NOT10 – AT5g35440/MOK9_2 in Arabidopsis thaliana

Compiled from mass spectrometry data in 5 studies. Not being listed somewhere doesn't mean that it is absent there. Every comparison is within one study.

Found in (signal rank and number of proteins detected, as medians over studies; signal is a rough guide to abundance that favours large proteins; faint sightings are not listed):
  mature pollen: #940 of 3700 (1 study)
  seed: #2900 of 7800 (1 study)
  whole plant: #6800 of 10000 (1 study)

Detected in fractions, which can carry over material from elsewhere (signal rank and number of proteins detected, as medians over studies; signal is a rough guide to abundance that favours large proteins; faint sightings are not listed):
  seed, polysomes: #940 of 6400 (1 study)
  inflorescence, nuclei-enriched extract: #680 of 3200 (1 study)
  seed, monosomes: #1400 of 5900 (1 study)

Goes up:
  imbibed (48 h) vs freshly harvested seeds, polysomal fraction [seeds of Arabidopsis thaliana accession Col-0]: 6.3× (n=3)